# Torsin (TOR1A) in Sus scrofa [A7YX22]

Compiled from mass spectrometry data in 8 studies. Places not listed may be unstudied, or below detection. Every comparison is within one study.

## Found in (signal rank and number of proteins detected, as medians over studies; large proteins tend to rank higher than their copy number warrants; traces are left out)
anterior pituitary cells	rank 2200 of 6400 (1 study)
pituitary gland	rank 2500 of 6400 (1 study)
caudate nucleus	rank 2400 of 5100 (1 study)
pancreatic ductal organoids	rank 3100 of 8300 (1 study)
left atrium	rank 2600 of 5200 (1 study)
liver	rank 2700 of 5600 (1 study)
right atrium	rank 2600 of 5200 (1 study)
granulosa cells	rank 2000 of 3100 (1 study)
left ventricle	rank 3100 of 5000 (1 study)
pancreas	rank 4500 of 6900 (1 study)

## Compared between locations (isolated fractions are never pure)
heart tissue biopsies of pigs | right atrium vs right ventricle | quantified only in right atrium (n=3)